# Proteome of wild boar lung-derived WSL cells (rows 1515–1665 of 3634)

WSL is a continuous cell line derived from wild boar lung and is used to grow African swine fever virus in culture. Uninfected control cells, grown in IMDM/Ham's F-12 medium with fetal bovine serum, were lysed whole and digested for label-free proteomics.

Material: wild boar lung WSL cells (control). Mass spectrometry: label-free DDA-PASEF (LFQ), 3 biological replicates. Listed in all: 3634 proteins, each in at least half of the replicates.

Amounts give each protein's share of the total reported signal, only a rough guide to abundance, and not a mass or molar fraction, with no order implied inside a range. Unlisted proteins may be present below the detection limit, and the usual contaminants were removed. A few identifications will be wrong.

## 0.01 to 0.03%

| gene or accession | name |
| --- | --- |
| AK1 | Adenylate kinase isoenzyme 1 |
| CEND1 | Cell cycle exit and neuronal differentiation protein 1 |
| CYB5A | Cytochrome b5 |
| DCPS | m7GpppX diphosphatase |
| ENSSSCP00000000387 | ENSSSCG00000000370 diacylglycerol kinase alpha - VGNC Symbol VGNC:87269 |
| ENSSSCP00000001155 | ENSSSCG00000001085 doublecortin domain containing 2 - VGNC Symbol VGNC:87181 |
| ENSSSCP00000001861 | ENSSSCG00000001708 cell division cycle 5 like - VGNC Symbol VGNC:86463 |
| ENSSSCP00000002136 | ENSSSCG00000001955 signal recognition particle 54 - VGNC Symbol VGNC:93459 |
| ENSSSCP00000002211 | ENSSSCG00000002023 poly(A) binding protein nuclear 1 - NCBI gene (formerly Entrezgene) 100155260 |
| ENSSSCP00000002703 | ENSSSCG00000002496 glutaredoxin 5 - VGNC Symbol VGNC:88496 |
| ENSSSCP00000002832 | ENSSSCG00000002623 glutathione S-transferase alpha 1 - NCBI gene (formerly Entrezgene) 397682 |
| ENSSSCP00000003413 | ENSSSCG00000003150 nucleobindin 1 - VGNC Symbol VGNC:90946 |
| ENSSSCP00000003965 | ENSSSCG00000003660 poly(A) binding protein cytoplasmic 4 - VGNC Symbol VGNC:98525 |
| ENSSSCP00000004099 | ENSSSCG00000003789 cystathionine gamma-lyase - VGNC Symbol VGNC:96961 |
| ENSSSCP00000004166 | ENSSSCG00000003850 CXXC motif containing zinc binding protein - VGNC Symbol VGNC:87140 |
| ENSSSCP00000004295 | ENSSSCG00000003973 CTP synthase 1 - VGNC Symbol VGNC:87070 |
| ENSSSCP00000004472 | ENSSSCG00000004140 vesicle trafficking 1 - VGNC Symbol VGNC:94877 |
| ENSSSCP00000005639 | ENSSSCG00000005247 tight junction protein 2 - VGNC Symbol VGNC:103188 |
| ENSSSCP00000006426 | ENSSSCG00000006016 eukaryotic translation initiation factor 3 subunit H - VGNC Symbol VGNC:87620 |
| ENSSSCP00000006577 | ENSSSCG00000006166 NADH:ubiquinone oxidoreductase subunit B8 - NCBI gene (formerly Entrezgene) 448979 |
| ENSSSCP00000006620 | ENSSSCG00000006209 valosin containing protein interacting protein 1 - VGNC Symbol VGNC:94813 |
| ENSSSCP00000006998 | ENSSSCG00000006564 RAB13 member RAS onco family - VGNC Symbol VGNC:98842 |
| ENSSSCP00000007108 | ENSSSCG00000006665 splicing factor 3b subunit 4 - VGNC Symbol VGNC:98855 |
| ENSSSCP00000007286 | ENSSSCG00000006831 sortilin 1 - VGNC Symbol VGNC:93343 |
| ENSSSCP00000007985 | ENSSSCG00000007494 cleavage stimulation factor subunit 1 - VGNC Symbol VGNC:96057 |
| ENSSSCP00000009157 | ENSSSCG00000008587 splicing factor 3b subunit 6 - VGNC Symbol VGNC:98313 |
| ENSSSCP00000010699 | ENSSSCG00000010029 developmentally regulated GTP binding protein 1 - VGNC Symbol VGNC:87448 |
| ENSSSCP00000011683 | ENSSSCG00000010955 golgi membrane protein 1 - VGNC Symbol VGNC:95640 |
| ENSSSCP00000012322 | ENSSSCG00000011562 ER membrane protein complex subunit 3 - VGNC Symbol VGNC:87671 |
| ENSSSCP00000012762 | ENSSSCG00000011978 coproporphyrinogen oxidase - VGNC Symbol VGNC:86956 |
| ENSSSCP00000012833 | ENSSSCG00000012053 carbonyl reductase 3 - VGNC Symbol VGNC:86228 |
| ENSSSCP00000014150 | ENSSSCG00000013318 reticulocalbin 1 - VGNC Symbol VGNC:100849 |
| ENSSSCP00000014442 | ENSSSCG00000013591 translocase of inner mitochondrial membrane 44 - VGNC Symbol VGNC:93990 |
| ENSSSCP00000015723 | ENSSSCG00000014804 late endosomal/lysosomal adaptor MAPK and MTOR activator 1 - VGNC Symbol VGNC:89629 |
| ENSSSCP00000016901 | ENSSSCG00000015948 dynein cytoplasmic 1 intermediate chain 2 - VGNC Symbol VGNC:96224 |
| ENSSSCP00000017734 | ENSSSCG00000016744 transmembrane p24 trafficking protein 4 - VGNC Symbol VGNC:94056 |
| ENSSSCP00000018158 | ENSSSCG00000017140 charged multivesicular body protein 6 - VGNC Symbol VGNC:86653 |
| ENSSSCP00000018208 | ENSSSCG00000017184 phosphoribosyl pyrophosphate synthetase associated protein 1 - VGNC Symbol VGNC:91849 |
| ENSSSCP00000018857 | ENSSSCG00000017799 carboxypeptidase D - VGNC Symbol VGNC:86935 |
| ENSSSCP00000018945 | ENSSSCG00000017885 smoothelin like 2 - VGNC Symbol VGNC:93268 |
| ENSSSCP00000020151 | ENSSSCG00000006029 NudC domain containing 1 - VGNC Symbol VGNC:90949 |
| ENSSSCP00000020415 | ENSSSCG00000022758 peroxisomal trans-2-enoyl-CoA reductase - VGNC Symbol VGNC:95880 |
| ENSSSCP00000021331 | ENSSSCG00000026239 VPS35 retromer complex component - VGNC Symbol VGNC:94848 |
| ENSSSCP00000021461 | ENSSSCG00000025174 WD repeat and FYVE domain containing 1 - VGNC Symbol VGNC:99733 |
| ENSSSCP00000023332 | ENSSSCG00000028310 down-regulator of transcription 1 - VGNC Symbol VGNC:87435 |
| ENSSSCP00000023646 | ENSSSCG00000003489 ER membrane protein complex subunit 1 - VGNC Symbol VGNC:97050 |
| ENSSSCP00000024017 | ENSSSCG00000016159 carbamoyl-phosphate synthase 1 - VGNC Symbol VGNC:95991 |
| ENSSSCP00000025669 | ENSSSCG00000026947 guanosine monophosphate reductase 2 - VGNC Symbol VGNC:88515 |
| ENSSSCP00000025692 | ENSSSCG00000028878 BCAR1 scaffold protein Cas family member - VGNC Symbol VGNC:85770 |
| ENSSSCP00000025799 | ENSSSCG00000022866 nuclear RNA export factor 1 - VGNC Symbol VGNC:90993 |
| ENSSSCP00000026604 | ENSSSCG00000026590 HGH1 homolog - VGNC Symbol VGNC:88871 |
| ENSSSCP00000026614 | ENSSSCG00000024245 aminoacyl tRNA synthetase complex interacting multifunctional protein 2 - VGNC Symbol VGNC:85203 |
| ENSSSCP00000026831 | ENSSSCG00000022312 rhophilin Rho GTPase binding protein 2 - VGNC Symbol VGNC:98548 |
| ENSSSCP00000026851 | ENSSSCG00000025007 NFU1 iron-sulfur cluster scaffold - HGNC:16287 |
| ENSSSCP00000027816 | ENSSSCG00000004339 UFM1 specific ligase 1 - VGNC Symbol VGNC:94684 |
| ENSSSCP00000030911 | ENSSSCG00000006201 ADP ribosylation factor guanine nucleotide exchange factor 1 - VGNC Symbol VGNC:85451 |
| ENSSSCP00000030994 | ENSSSCG00000011889 glycogen synthase kinase 3 beta - VGNC Symbol VGNC:88723 |
| ENSSSCP00000033191 | ENSSSCG00000033082 hepatocyte growth factor-regulated tyrosine kinase substrate - VGNC Symbol VGNC:88872 |
| ENSSSCP00000034019 | ENSSSCG00000040710 surfeit 4 - VGNC Symbol VGNC:93631 |
| ENSSSCP00000034076 | ENSSSCG00000009916 acyl-CoA dehydrogenase short chain - VGNC Symbol VGNC:97862 |
| ENSSSCP00000034692 | ENSSSCG00000010599 programmed cell death 11 - VGNC Symbol VGNC:91242 |
| ENSSSCP00000035370 | ENSSSCG00000037455 NADH:ubiquinone oxidoreductase core subunit S8 - VGNC Symbol VGNC:90656 |
| ENSSSCP00000035611 | ENSSSCG00000037999 protein phosphatase 1 regulatory inhibitor subunit 14B - VGNC Symbol VGNC:91723 |
| ENSSSCP00000036378 | ENSSSCG00000039670 epsin 1 - VGNC Symbol VGNC:87742 |
| ENSSSCP00000036496 | ENSSSCG00000031730 proteasome assembly chaperone 2 - HGNC:24929 |
| ENSSSCP00000036620 | ENSSSCG00000024972 coiled-coil domain containing 25 - VGNC Symbol VGNC:86288 |
| ENSSSCP00000036634 | ENSSSCG00000012411 phosphorylase kinase regulatory subunit alpha 1 - VGNC Symbol VGNC:91393 |
| ENSSSCP00000036963 | ENSSSCG00000035446 caveolae associated protein 1 - VGNC Symbol VGNC:86217 |
| ENSSSCP00000037393 | ENSSSCG00000030603 TatD DNase domain containing 1 - VGNC Symbol VGNC:98359 |
| ENSSSCP00000039191 | ENSSSCG00000007030 inhibitor of nuclear factor kappa B kinase subunit beta - NCBI gene (formerly Entrezgene) 100101471 |
| ENSSSCP00000040250 | ENSSSCG00000011408 zinc finger MYND-type containing 10 - VGNC Symbol VGNC:95186 |
| ENSSSCP00000041948 | ENSSSCG00000035771 mitochondrial ribosomal protein S22 - VGNC Symbol VGNC:90388 |
| ENSSSCP00000042197 | ENSSSCG00000026784 lamin B2 - VGNC Symbol VGNC:89761 |
| ENSSSCP00000042204 | ENSSSCG00000000719 NADH:ubiquinone oxidoreductase subunit A9 - VGNC Symbol VGNC:98149 |
| ENSSSCP00000042215 | ENSSSCG00000032908 proteasome 26S subunit non-ATPase 7 - VGNC Symbol VGNC:91925 |
| ENSSSCP00000042445 | ENSSSCG00000021170 fatty acyl-CoA reductase 1 - VGNC Symbol VGNC:88010 |
| ENSSSCP00000042623 | ENSSSCG00000040984 peptidylprolyl isomerase like 1 - HGNC:9260 |
| ENSSSCP00000043660 | ENSSSCG00000038776 guided entry of tail-anchored proteins factor 3 ATPase - VGNC Symbol VGNC:96733 |
| ENSSSCP00000044578 | ENSSSCG00000032835 transmembrane protein 268 - VGNC Symbol VGNC:94168 |
| ENSSSCP00000044607 | ENSSSCG00000009528 tripeptidyl peptidase 2 - VGNC Symbol VGNC:94343 |
| ENSSSCP00000044757 | ENSSSCG00000022815 glycogen phosphorylase B - VGNC Symbol VGNC:96525 |
| ENSSSCP00000046012 | ENSSSCG00000006502 Rho/Rac guanine nucleotide exchange factor 2 - VGNC Symbol VGNC:85493 |
| ENSSSCP00000046544 | ENSSSCG00000015050 zw10 kinetochore protein - VGNC Symbol VGNC:95340 |
| ENSSSCP00000046748 | ENSSSCG00000017728 myosin ID - VGNC Symbol VGNC:90527 |
| ENSSSCP00000046853 | ENSSSCG00000034131 thioredoxin domain containing 5 - VGNC Symbol VGNC:94608 |
| ENSSSCP00000048658 | ENSSSCG00000013883 collagen beta(1-O)galactosyltransferase 1 - HGNC:26182 |
| ENSSSCP00000050457 | ENSSSCG00000025087 aspartate beta-hydroxylase - VGNC Symbol VGNC:85584 |
| ENSSSCP00000050852 | ENSSSCG00000006785 RAP1A member of RAS onco family - VGNC Symbol VGNC:92084 |
| ENSSSCP00000051046 | ENSSSCG00000007721 ral transcription factor IIi - VGNC Symbol VGNC:88736 |
| ENSSSCP00000051837 | ENSSSCG00000011745 protein kinase C iota - VGNC Symbol VGNC:91809 |
| ENSSSCP00000051926 | ENSSSCG00000036293 serine and arginine rich splicing factor 10 - VGNC Symbol VGNC:93472 |
| ENSSSCP00000052018 | ENSSSCG00000008877 electron transfer flavoprotein dehydrogenase - VGNC Symbol VGNC:87803 |
| ENSSSCP00000052228 | ENSSSCG00000012758 NAD(P) dependent steroid dehydrogenase-like - NCBI gene (formerly Entrezgene) 100157894 |
| ENSSSCP00000052576 | ENSSSCG00000016684 secernin 1 - VGNC Symbol VGNC:92647 |
| ENSSSCP00000052646 | ENSSSCG00000040879 CCHC-type zinc finger nucleic acid binding protein - VGNC Symbol VGNC:99708 |
| ENSSSCP00000052675 | ENSSSCG00000031602 DnaJ heat shock protein family (Hsp40) member C5 - HGNC:16235 |
| ENSSSCP00000052867 | ENSSSCG00000012325 structural maintenance of chromosomes 1A - VGNC Symbol VGNC:93236 |
| ENSSSCP00000053376 | ENSSSCG00000004893 vacuolar protein sorting 4 homolog B - VGNC Symbol VGNC:94857 |
| ENSSSCP00000054257 | ENSSSCG00000036614 phosphoglycolate phosphatase - VGNC Symbol VGNC:91359 |
| ENSSSCP00000054420 | ENSSSCG00000003511 heterochromatin protein 1 binding protein 3 - VGNC Symbol VGNC:88956 |
| ENSSSCP00000054544 | ENSSSCG00000005041 fermitin family member 2 - VGNC Symbol VGNC:88088 |
| ENSSSCP00000055220 | ENSSSCG00000002847 glutamic--pyruvic transaminase 2 - VGNC Symbol VGNC:88651 |
| ENSSSCP00000055557 | ENSSSCG00000014058 clathrin light chain B - VGNC Symbol VGNC:86788 |
| ENSSSCP00000055660 | ENSSSCG00000000580 RecQ like helicase - VGNC Symbol VGNC:92195 |
| ENSSSCP00000055840 | ENSSSCG00000006776 Mov10 RISC complex RNA helicase - VGNC Symbol VGNC:90316 |
| ENSSSCP00000056762 | ENSSSCG00000026108 CDC42 effector protein 1 - VGNC Symbol VGNC:86455 |
| ENSSSCP00000057364 | ENSSSCG00000031299 trans-2 3-enoyl-CoA reductase - VGNC Symbol VGNC:98362 |
| ENSSSCP00000058192 | ENSSSCG00000000095 GTP binding protein 1 - VGNC Symbol VGNC:88742 |
| ENSSSCP00000058996 | ENSSSCG00000016572 transportin 3 - VGNC Symbol VGNC:94289 |
| ENSSSCP00000060006 | ENSSSCG00000032782 pyridoxamine 5-phosphate oxidase - VGNC Symbol VGNC:91611 |
| ENSSSCP00000060490 | ENSSSCG00000011253 oxidative stress responsive kinase 1 - VGNC Symbol VGNC:98172 |
| ENSSSCP00000060653 | ENSSSCG00000029279 G protein subunit alpha 11 - VGNC Symbol VGNC:88517 |
| ENSSSCP00000060654 | ENSSSCG00000009460 DIS3 homolog exosome endoribonuclease and 3-5 exoribonuclease - VGNC Symbol VGNC:87315 |
| ENSSSCP00000062615 | ENSSSCG00000021166 RNA polymerase II associated protein 3 - VGNC Symbol VGNC:92419 |
| ENSSSCP00000063486 | ENSSSCG00000005600 protein phosphatase 6 catalytic subunit - VGNC Symbol VGNC:98219 |
| ENSSSCP00000064008 | ENSSSCG00000023595 adenylate kinase 3 - VGNC Symbol VGNC:97876 |
| ENSSSCP00000064124 | ENSSSCG00000031802 dehydrogenase/reductase 7B - VGNC Symbol VGNC:87284 |
| ENSSSCP00000065097 | ENSSSCG00000020799 cleavage and polyadenylation specific factor 3 - VGNC Symbol VGNC:86960 |
| ENSSSCP00000065550 | ENSSSCG00000016845 nucleoporin 155 - VGNC Symbol VGNC:90974 |
| ENSSSCP00000066244 | ENSSSCG00000027669 tensin 1 - HGNC:11973 |
| ENSSSCP00000066511 | ENSSSCG00000000039 DNA polymerase delta interacting protein 3 - VGNC Symbol VGNC:91630 |
| ENSSSCP00000067148 | ENSSSCG00000004092 methylenetetrahydrofolate dehydrogenase (NADP+ dependent) 1 like - VGNC Symbol VGNC:103129 |
| ENSSSCP00000067520 | ENSSSCG00000040912 sorting nexin 6 - VGNC Symbol VGNC:93323 |
| ENSSSCP00000068762 | ENSSSCG00000009555 lysosomal associated membrane protein 1 - VGNC Symbol VGNC:89627 |
| ENSSSCP00000069075 | ENSSSCG00000002740 adaptor related protein complex 1 subunit gamma 1 - VGNC Symbol VGNC:85378 |
| ENSSSCP00000069982 | ENSSSCG00000002000 importin 4 - VGNC Symbol VGNC:89178 |
| ENSSSCP00000070384 | ENSSSCG00000006790 WD repeat domain 77 - VGNC Symbol VGNC:94942 |
| ENSSSCP00000070698 | ENSSSCG00000004018 afadin adherens junction formation factor - VGNC Symbol VGNC:97869 |
| ENSSSCP00000071064 | ENSSSCG00000006120 OTU deubiquitinase 6B - VGNC Symbol VGNC:91103 |
| ENSSSCP00000071360 | ENSSSCG00000031128 peptidylprolyl isomerase C - VGNC Symbol VGNC:98211 |
| ENSSSCP00000071839 | ENSSSCG00000044340 early endosome antigen 1 - HGNC:3185 |
| ENSSSCP00000072284 | ENSSSCG00000004385 sorting nexin 3 - VGNC Symbol VGNC:93317 |
| ENSSSCP00000072775 | ENSSSCG00000014416 transcription elongation regulator 1 - VGNC Symbol VGNC:93815 |
| ENSSSCP00000073860 | ENSSSCG00000020744 dual specificity phosphatase 3 - VGNC Symbol VGNC:87486 |
| ENSSSCP00000074182 | ENSSSCG00000036210 dynein cytoplasmic 1 light intermediate chain 2 - VGNC Symbol VGNC:87498 |
| ENSSSCP00000074283 | ENSSSCG00000005602 GTPase activating protein and VPS9 domains 1 - VGNC Symbol VGNC:88347 |
| FLOT1 | Flotillin-1 |
| OSTF1 | Osteoclast-stimulating factor 1 |

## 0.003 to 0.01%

| gene or accession | protein |
| --- | --- |
| ENSSSCP00000000082 | ENSSSCG00000000077 adenylosuccinate lyase - VGNC Symbol VGNC:85160 |
| ENSSSCP00000008734 | ENSSSCG00000008181 thioredoxin domain containing 9 - VGNC Symbol VGNC:94609 |
| ENSSSCP00000008829 | ENSSSCG00000022786 mannosyl-oligosaccharide glucosidase - VGNC Symbol VGNC:90297 |
| ENSSSCP00000010969 | ENSSSCG00000010289 mitochondrial calcium uptake 1 - VGNC Symbol VGNC:90211 |
| ENSSSCP00000012751 | ENSSSCG00000011968 nitrilase family member 2 - NCBI gene (formerly Entrezgene) 100625406 |
| ENSSSCP00000014476 | ENSSSCG00000013622 transmembrane protein 205 - VGNC Symbol VGNC:94134 |
| ENSSSCP00000022913 | ENSSSCG00000030435 ubiquitin specific peptidase 39 - VGNC Symbol VGNC:94763 |
| ENSSSCP00000024904 | ENSSSCG00000024748 THUMP domain containing 1 - VGNC Symbol VGNC:93970 |
| ENSSSCP00000029636 | ENSSSCG00000012102 of 2 Hsap:transducin beta like 1 Y-linked - HGNC:18502 |
| ENSSSCP00000030614 | ENSSSCG00000012791 N-alpha-acetyltransferase 10 NatA catalytic subunit - VGNC Symbol VGNC:96746 |
| ENSSSCP00000053701 | ENSSSCG00000025942 methylcrotonoyl-CoA carboxylase 1 - VGNC Symbol VGNC:90063 |
| ENSSSCP00000069195 | ENSSSCG00000028346 SAMM50 sorting and assembly machinery component - VGNC Symbol VGNC:92572 |
| ENSSSCP00000070041 | ENSSSCG00000038422 thioredoxin related transmembrane protein 1 - VGNC Symbol VGNC:94247 |